Uterine proteome of elderly versus juvenile female rhesus macaques

Whole uterus from elderly female rhesus macaques (23 to 27 years old, past the reproductive prime) was compared with uterus from juveniles about three years old. Proteins were extracted in urea, digested with trypsin and quantified without labels by data-independent acquisition mass spectrometry. The study profiles many tissues to chart how molecular aging differs between organs.

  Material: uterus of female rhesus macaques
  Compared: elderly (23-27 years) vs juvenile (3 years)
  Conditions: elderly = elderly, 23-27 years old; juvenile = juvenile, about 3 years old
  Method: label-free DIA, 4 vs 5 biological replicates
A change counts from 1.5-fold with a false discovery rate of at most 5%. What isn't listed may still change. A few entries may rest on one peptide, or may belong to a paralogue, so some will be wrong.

Of 5270 proteins tested, 2 were higher and 1 lower in “elderly” than in “juvenile”.

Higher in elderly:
gene,description,factor,q
APCS,Pentraxin family member,37-fold,0.02
MDM1,Nuclear protein MDM1,4.2-fold,0.03

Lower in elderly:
gene name,protein name,factor,q
SIN3B,Paired amphipathic helix protein Sin3b,29-fold,0.02

Serum amyloid P component (APCS), a pentraxin that binds amyloid deposits and elastic fibres and is known to build up in aging tissues, is strongly higher in old uterus. The overall elderly-versus-juvenile shift across the proteome rises gradually from juvenile through young adult and middle-aged animals. Very few proteins pass the test, so the list is short; APCS also circulates in plasma, so some of it may reflect blood or interstitial fluid in the tissue.